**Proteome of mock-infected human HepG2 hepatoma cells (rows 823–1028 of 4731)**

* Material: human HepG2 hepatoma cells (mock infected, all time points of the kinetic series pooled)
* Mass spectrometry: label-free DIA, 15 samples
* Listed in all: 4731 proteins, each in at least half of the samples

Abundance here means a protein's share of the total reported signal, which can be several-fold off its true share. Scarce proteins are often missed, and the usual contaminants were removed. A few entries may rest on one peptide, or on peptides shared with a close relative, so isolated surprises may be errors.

Dynamin-like GTPase OPA1, mitochondrial (OPA1): 0.02%; Elongation factor 1-delta (EEF1D): 0.02%; Serine/arginine-rich splicing factor 10 (SRSF10): 0.02%; Small ribosomal subunit protein mS35 (MRPS35): 0.02%; E3 SUMO-protein ligase RanBP2 (RANBP2): 0.019%; Prostaglandin E synthase 2 (PTGES2): 0.019%; NADH dehydrogenase [ubiquinone] 1 alpha subcomplex assembly factor 3 (NDUFAF3): 0.019%; Deoxyuridine 5'-triphosphate nucleotidohydrolase, mitochondrial (DUT): 0.019%; Golgi reassembly-stacking protein 2 (GORASP2): 0.019%.
GDH/6PGL endoplasmic bifunctional protein (H6PD): 0.019%; Large ribosomal subunit protein eL33 (RPL35A): 0.019%; Beta-1-syntrophin (SNTB1): 0.019%; Small ribosomal subunit protein eS21 (RPS21): 0.019%; Apoptotic chromatin condensation inducer in the nucleus (ACIN1): 0.019%; 26S proteasome non-ATPase regulatory subunit 14 (PSMD14): 0.019%; Fumarylacetoacetase (FAH): 0.019%; Histone H1.4 (H1-4): 0.019%, seen in 9 of 15; Ubiquinone biosynthesis protein COQ9, mitochondrial (COQ9): 0.019%.
NADH dehydrogenase [ubiquinone] iron-sulfur protein 8, mitochondrial (NDUFS8): 0.019%; Nuclear mitotic apparatus protein 1 (NUMA1): 0.019%; Transmembrane protein 126A (TMEM126A): 0.019%; Complex I assembly factor ACAD9, mitochondrial (ACAD9): 0.019%; Myb-binding protein 1A (MYBBP1A): 0.019%; Src substrate cortactin (CTTN): 0.019%; Golgin subfamily A member 5 (GOLGA5): 0.019%; Ribonuclease inhibitor (RNH1): 0.019%; NADH dehydrogenase [ubiquinone] 1 alpha subcomplex subunit 8 (NDUFA8): 0.019%.
Large ribosomal subunit protein uL29m (MRPL47): 0.019%; ADP-ribosylation factor 4 (ARF4): 0.019%; Translocon-associated protein subunit alpha (SSR1): 0.019%; HLA class II histocompatibility antigen gamma chain (CD74): 0.019%; Beta-actin-like protein 2 (ACTBL2): 0.019%; Hydroxyacylglutathione hydrolase, mitochondrial (HAGH): 0.019%; Drebrin (DBN1): 0.019%; Polymerase delta-interacting protein 2 (POLDIP2): 0.019%; Histidine--tRNA ligase, mitochondrial (HARS2): 0.019%.
Proteasome activator complex subunit 1 (PSME1): 0.019%; Neuroblast differentiation-associated protein AHNAK (AHNAK): 0.019%; Aspartyl/asparaginyl beta-hydroxylase (ASPH): 0.019%; Peptidyl-prolyl cis-trans isomerase FKBP8 (FKBP8): 0.018%; Squalene synthase (FDFT1): 0.018%; Dihydropteridine reductase (QDPR): 0.018%; Ubiquitin-fold modifier 1 (UFM1): 0.018%; Proteasome subunit alpha type-7 (PSMA7): 0.018%; Apolipoprotein A-V (APOA5): 0.018%.
Ribosome biogenesis protein BRX1 homolog (BRIX1): 0.018%; Acyl-coenzyme A synthetase ACSM2B, mitochondrial (ACSM2B): 0.018%; Methylosome protein WDR77 (WDR77): 0.018%; KH domain-containing, RNA-binding, signal transduction-associated protein 1 (KHDRBS1): 0.018%; High mobility group protein B2 (HMGB2): 0.018%; Retinol-binding protein 4 (RBP4): 0.018%; Splicing factor 3A subunit 1 (SF3A1): 0.018%; Xaa-Pro aminopeptidase 3 (XPNPEP3): 0.018%; Inhibitor of nuclear factor kappa-B kinase-interacting protein (IKBIP): 0.018%.
Breast cancer metastasis-suppressor 1 (BRMS1): 0.018%; Guanine nucleotide-binding protein G(i) subunit alpha-3 (GNAI3): 0.018%; Mitochondrial inner membrane m-AAA protease component AFG3L2 (AFG3L2): 0.018%; Cleavage and polyadenylation specificity factor subunit 1 (CPSF1): 0.018%; Threonine--tRNA ligase, mitochondrial (TARS2): 0.018%; GPI-anchor transamidase component PIGT (PIGT): 0.018%; Beta-2-microglobulin (B2M): 0.018%; Ribosomal RNA small subunit methyltransferase NEP1 (EMG1): 0.018%; Immunoglobulin superfamily member 1 (IGSF1): 0.018%.
Eukaryotic translation initiation factor 2 subunit 1 (EIF2S1): 0.018%; Perilipin-3 (PLIN3): 0.018%; Acyl-coenzyme A thioesterase 9, mitochondrial (ACOT9): 0.018%; HLA class I histocompatibility antigen, A alpha chain (HLA-A): 0.018%; Mitochondrial import receptor subunit TOM22 homolog (TOMM22): 0.018%; Protein RRP5 homolog (PDCD11): 0.018%; Proteasome subunit alpha type-3 (PSMA3): 0.018%; Ribosome biogenesis protein BOP1 (BOP1): 0.018%; GDP-fucose protein O-fucosyltransferase 1 (POFUT1): 0.018%.
Nucleoside diphosphate kinase A (NME1): 0.018%; SERPINE1 mRNA-binding protein 1 (SERBP1): 0.018%; NSFL1 cofactor p47 (NSFL1C): 0.018%; Phospholipid transfer protein (PLTP): 0.018%; Aldehyde dehydrogenase 1A1 (ALDH1A1): 0.018%; Calcineurin B homologous protein 1 (CHP1): 0.018%; Ran GTPase-activating protein 1 (RANGAP1): 0.018%; Cytochrome b-c1 complex subunit Rieske, mitochondrial (UQCRFS1): 0.018%; ATP5MD: 0.017%.
Nuclear pore membrane glycoprotein 210 (NUP210): 0.017%; Presequence protease, mitochondrial (PITRM1): 0.017%; Gelsolin (GSN): 0.017%; NADH dehydrogenase [ubiquinone] flavoprotein 1, mitochondrial (NDUFV1): 0.017%; Nucleoporin NUP35 (NUP35): 0.017%; Nucleolar RNA helicase 2 (DDX21): 0.017%; Signal recognition particle 14 kDa protein (SRP14): 0.017%; Protein OS-9 (OS9): 0.017%; Transport and Golgi organization protein 1 homolog (MIA3): 0.017%.
Kinectin (KTN1): 0.017%; Mitochondrial import inner membrane translocase subunit Tim9 (TIMM9): 0.017%; Tetraspanin-6 (TSPAN6): 0.017%, seen in 14 of 15; Chitobiosyldiphosphodolichol beta-mannosyltransferase (ALG1): 0.017%; Phosphoserine aminotransferase (PSAT1): 0.017%; Protein EFR3 homolog A (EFR3A): 0.017%; Large ribosomal subunit protein uL13 (RPL13A): 0.017%; Scaffold attachment factor B2 (SAFB2): 0.017%; DNA-directed RNA polymerases I, II, and III subunit RPABC1 (POLR2E): 0.017%, seen in 12 of 15.
Far upstream element-binding protein 2 (KHSRP): 0.017%; Aldo-keto reductase family 1 member A1 (AKR1A1): 0.017%; 3-oxoacyl-[acyl-carrier-protein] synthase, mitochondrial (OXSM): 0.017%; Eukaryotic translation initiation factor 2 subunit 3 (EIF2S3): 0.017%; Presenilin-1 (PSEN1): 0.017%; Transmembrane emp24 domain-containing protein 9 (TMED9): 0.017%; Bcl-2-like protein 1 (BCL2L1): 0.017%; NADH dehydrogenase [ubiquinone] iron-sulfur protein 6, mitochondrial (NDUFS6): 0.017%; T-complex protein 1 subunit zeta (CCT6A): 0.017%.
Mitochondrial import receptor subunit TOM40 homolog (TOMM40): 0.017%; Cell growth-regulating nucleolar protein (LYAR): 0.017%; 1-acyl-sn-glycerol-3-phosphate acyltransferase epsilon (AGPAT5): 0.017%; Protein YIPF4 (YIPF4): 0.017%; Splicing factor 3B subunit 4 (SF3B4): 0.017%; 2-oxoisovalerate dehydrogenase subunit alpha, mitochondrial (BCKDHA): 0.017%; Spliceosome RNA helicase DDX39B (DDX39B): 0.017%; Alanine--tRNA ligase, mitochondrial (AARS2): 0.017%; Aldo-keto reductase family 1 member B1 (AKR1B1): 0.017%.
Protein-L-isoaspartate(D-aspartate) O-methyltransferase (PCMT1): 0.017%; von Willebrand factor A domain-containing protein 8 (VWA8): 0.017%; Reticulophagy regulator 3 (RETREG3): 0.017%; Large ribosomal subunit protein mL66 (MRPS18A): 0.017%; Malignant T-cell-amplified sequence 1 (MCTS1): 0.017%; Acetyl-coenzyme A synthetase 2-like, mitochondrial (ACSS1): 0.017%; Unconventional myosin-Ib (MYO1B): 0.017%; Large ribosomal subunit protein mL53 (MRPL53): 0.017%; Electrogenic aspartate/glutamate antiporter SLC25A12, mitochondrial (SLC25A12): 0.017%.
Ribosomal RNA processing protein 1 homolog B (RRP1B): 0.017%; ADP/ATP translocase 3 (SLC25A6): 0.017%; Membrane-associated progesterone receptor component 2 (PGRMC2): 0.017%; Ras-related protein Rab-14 (RAB14): 0.017%; Protein FAM8A1 (FAM8A1): 0.017%; Major vault protein (MVP): 0.016%; Small ribosomal subunit protein uS11m (MRPS11): 0.016%; sn-1-specific diacylglycerol lipase ABHD11 (ABHD11): 0.016%; Acyl-coenzyme A diphosphatase FITM2 (FITM2): 0.016%.
Branched-chain alpha-ketoacid dehydrogenase kinase (BCKDK): 0.016%; Elongation factor 1-beta (EEF1B2): 0.016%; Cell division cycle 5-like protein (CDC5L): 0.016%; Carnitine O-acetyltransferase (CRAT): 0.016%; Probable ATP-dependent RNA helicase DDX23 (DDX23): 0.016%; Transient receptor potential cation channel subfamily V member 2 (TRPV2): 0.016%; Cullin-associated NEDD8-dissociated protein 1 (CAND1): 0.016%; Acyl-coenzyme A diphosphatase NUDT19 (NUDT19): 0.016%; Hepatocyte nuclear factor 4-alpha (HNF4A): 0.016%.
Cadherin-related family member 2 (CDHR2): 0.016%; Vigilin (HDLBP): 0.016%; Bifunctional coenzyme A synthase (COASY): 0.016%; NADH dehydrogenase [ubiquinone] 1 alpha subcomplex assembly factor 2 (NDUFAF2): 0.016%; Serum paraoxonase/lactonase 3 (PON3): 0.016%; Leucine--tRNA ligase, cytoplasmic (LARS1): 0.016%; Large ribosomal subunit protein uL16 (RPL10): 0.016%; Nucleoporin Nup37 (NUP37): 0.016%; Sarcosine dehydrogenase, mitochondrial (SARDH): 0.016%.
Alpha-2-macroglobulin (A2M): 0.016%; Splicing factor 3B subunit 1 (SF3B1): 0.016%; Large ribosomal subunit protein bL19m (MRPL19): 0.016%; Rab GDP dissociation inhibitor alpha (GDI1): 0.016%; Asparagine--tRNA ligase, cytoplasmic (NARS1): 0.016%; Protein dpy-30 homolog (DPY30): 0.016%; ADP-ribose glycohydrolase MACROD1 (MACROD1): 0.016%; Aspartate aminotransferase, cytoplasmic (GOT1): 0.016%; AP-2 complex subunit alpha-1 (AP2A1): 0.016%.
Cytochrome P450 4F2 (CYP4F2): 0.016%; Heme-binding protein 1 (HEBP1): 0.016%; Golgin subfamily B member 1 (GOLGB1): 0.016%; Large ribosomal subunit protein uL18m (MRPL18): 0.016%; Microtubule-associated protein 4 (MAP4): 0.016%; Small nuclear ribonucleoprotein Sm D1 (SNRPD1): 0.016%; Endoplasmic reticulum junction formation protein lunapark (LNPK): 0.016%; Erlin-2 (ERLIN2): 0.016%; Extended synaptotagmin-2 (ESYT2): 0.016%.
Large ribosomal subunit protein uL3m (MRPL3): 0.016%; Protein sel-1 homolog 1 (SEL1L): 0.016%; ADP-sugar pyrophosphatase (NUDT5): 0.016%; OCIA domain-containing protein 1 (OCIAD1): 0.016%; NADH dehydrogenase [ubiquinone] iron-sulfur protein 5 (NDUFS5): 0.016%; Mitochondrial potassium channel ATP-binding subunit (ABCB8): 0.016%; NADH dehydrogenase [ubiquinone] 1 beta subcomplex subunit 11, mitochondrial (NDUFB11): 0.016%; Tubulin-specific chaperone A (TBCA): 0.016%; Splicing factor U2AF 65 kDa subunit (U2AF2): 0.016%.
Glutathione S-transferase 3, mitochondrial (MGST3): 0.016%; ATP-dependent RNA helicase DHX30 (DHX30): 0.016%; tRNA methyltransferase 10 homolog C (TRMT10C): 0.016%; BUB3-interacting and GLEBS motif-containing protein ZNF207 (ZNF207): 0.016%; UBX domain-containing protein 4 (UBXN4): 0.016%; Endoplasmic reticulum metallopeptidase 1 (ERMP1): 0.016%; Caldesmon (CALD1): 0.016%; Inverted formin-2 (INF2): 0.016%; AP-2 complex subunit beta (AP2B1): 0.016%.
26S proteasome regulatory subunit 8 (PSMC5): 0.016%; Methylglutaconyl-CoA hydratase, mitochondrial (AUH): 0.016%; Chloride channel CLIC-like protein 1 (CLCC1): 0.016%; B-cell receptor-associated protein 31 (BCAP31): 0.016%; 45 kDa calcium-binding protein (SDF4): 0.016%; Vacuolar protein sorting-associated protein 45 (VPS45): 0.016%; Pre-mRNA-processing factor 6 (PRPF6): 0.016%; Mitochondrial proton/calcium exchanger protein (LETM1): 0.016%; Large ribosomal subunit protein mL45 (MRPL45): 0.016%.
Eukaryotic translation initiation factor 3 subunit A (EIF3A): 0.016%; Ribosomal RNA processing protein 1 homolog A (RRP1): 0.016%; Spondin-1 (SPON1): 0.016%; Protein-glutamine gamma-glutamyltransferase 2 (TGM2): 0.016%; Cadherin-1 (CDH1): 0.015%; Transcriptional regulator ATRX (ATRX): 0.015%; Large ribosomal subunit protein uL23m (MRPL23): 0.015%; Insulin-like growth factor 2 mRNA-binding protein 1 (IGF2BP1): 0.015%.